== Arabidopsis thaliana DVR (Divinyl chlorophyllide a 8-vinyl-reductase, chloroplastic) [Q1H537] ==

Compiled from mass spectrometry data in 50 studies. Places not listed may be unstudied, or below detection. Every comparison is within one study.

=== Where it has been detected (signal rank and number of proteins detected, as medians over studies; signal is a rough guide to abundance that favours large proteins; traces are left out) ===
  rosette — no. 710 of 3100 (4 studies, 510 to 1700)
  shoot — no. 860 of 4400 (5 studies, 370 to 910)
  seedling — no. 1100 of 3800 (17 studies, middle half 990 to 1400)
  leaf — no. 970 of 2800 (10 studies, middle half 800 to 1300)
  cultured cells — no. 1300 of 3500 (1 study)
  leaf epidermis — no. 1500 of 3700 (1 study)
  leaf epidermis (Arabidopsis thaliana with Fusarium graminearum) — no. 1500 of 3600 (1 study)
  whole plant — no. 1800 of 4600 (5 studies, 1200 to 3200)
  seedling (Arabidopsis thaliana with Actinacidiphila bryophytorum) — no. 1400 of 2400 (1 study)
  seedling (Arabidopsis thaliana with Actinacidiphila cocklensis) — no. 1500 of 2400 (1 study)
  cell suspension culture — no. 2200 of 4800 (1 study)

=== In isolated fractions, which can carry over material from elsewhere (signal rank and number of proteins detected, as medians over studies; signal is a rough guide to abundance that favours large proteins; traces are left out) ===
  shoot, thylakoids — no. 220 of 2600 (1 study)
  leaf, thylakoid membranes — no. 270 of 1100 (3 studies, 260 to 510)
  chloroplasts — no. 550 of 3700 (1 study)
  leaf, chloroplasts — no. 380 of 1400 (1 study)

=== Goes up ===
  imbibed (48 h) vs after-ripened seeds, monosomal fraction — seeds of Arabidopsis thaliana accession Col-0 — 8.5x (n=3)
  24 h white light vs 0 h (etiolated) — whole seedlings of Arabidopsis thaliana Col-0 grown 3 days in the dark — 5.5x (n=3)
  48 h white light vs 0 h (etiolated) — whole seedlings of Arabidopsis thaliana Col-0 grown 3 days in the dark — 9.1x (n=3)
  72 h white light vs 0 h (etiolated) — whole seedlings of Arabidopsis thaliana Col-0 grown 3 days in the dark — 12x (n=3)
  96 h white light vs 0 h (etiolated) — whole seedlings of Arabidopsis thaliana Col-0 grown 3 days in the dark — 14x (n=3)
  light-grown vs dark-grown — Arabidopsis thaliana cell suspension cultures — 2.2x (n=4)

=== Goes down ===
  phosphate vs phosphate-starved — Arabidopsis thaliana suspension cell cultures — 1.5x (n=4)
  phosphate vs phosphite — Arabidopsis thaliana suspension cell cultures — 1.6x (n=4)
  gun1-101 clpc1 double mutant (20 days) vs wild type (11 days) — seedlings of Arabidopsis thaliana Col-0 — 1.8x (n=3)
  150 mM NaCl for 2 days vs untreated, in Col-0 — seedlings of Arabidopsis thaliana Col-0 — 2.7x (n=3)
  heat acclimation (37 °C, 4.5 h) vs control 22 °C, rof1 rof2 double mutant — rof1 rof2 double mutant Arabidopsis thaliana seedlings — 2.9x (n=3)
  rof1 rof2 double mutant vs wild type, both at 22 °C — rof1 rof2 double mutant Arabidopsis thaliana seedlings vs wild-type Arabidopsis thaliana seedlings — 1.8x (n=3)
  rof2 mutant vs wild type, both after heat acclimation at 37 °C — rof2 mutant Arabidopsis thaliana seedlings vs wild-type Arabidopsis thaliana seedlings — 3.8x (n=3)
  rof1 rof2 double mutant vs wild type, both after heat acclimation at 37 °C — rof1 rof2 double mutant Arabidopsis thaliana seedlings vs wild-type Arabidopsis thaliana seedlings — 4.5x (n=3)
  lincomycin vs untreated, in Col-0 — 6-day-old Arabidopsis thaliana Col-0 seedlings — 12x (n=3)
  lincomycin vs untreated, in gun1-102 mutant — 6-day-old Arabidopsis thaliana gun1-102 mutant seedlings — 12x (n=3)
  nitrogen starvation vs control with nitrogen — Arabidopsis thaliana Col-0 plants — 8.8x (n=4)
  nitrogen starvation vs control with nitrogen, in atg5 knockout — Arabidopsis thaliana plants — 8.3x (n=4)
  nitrogen starvation vs control with nitrogen, in atg7 knockout — Arabidopsis thaliana plants — 3.5x (n=4)

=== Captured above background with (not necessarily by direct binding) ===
  GAPCP1-GFP pull-down vs GFP alone — anti-GFP pull-downs of granule-enriched lysate from Arabidopsis thaliana seedlings grown in liquid culture at room temperature — quantified only in GAPCP1-GFP (n=4)